## NADH:ubiquinone oxidoreductase subunit 10 (CHLRE_12g492300v5) in Chlamydomonas reinhardtii

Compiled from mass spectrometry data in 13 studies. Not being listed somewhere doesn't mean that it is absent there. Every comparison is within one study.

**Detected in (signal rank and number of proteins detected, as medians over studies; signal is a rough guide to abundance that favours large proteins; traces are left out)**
- cultured cells	#910 of 2600 (11 studies, middle half 740 to 1100)

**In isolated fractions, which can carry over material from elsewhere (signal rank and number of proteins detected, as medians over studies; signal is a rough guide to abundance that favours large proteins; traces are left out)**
- cultured cells, thylakoid membranes	#200 of 1300 (1 study)
- cultured cells, membranes	#540 of 1800 (1 study)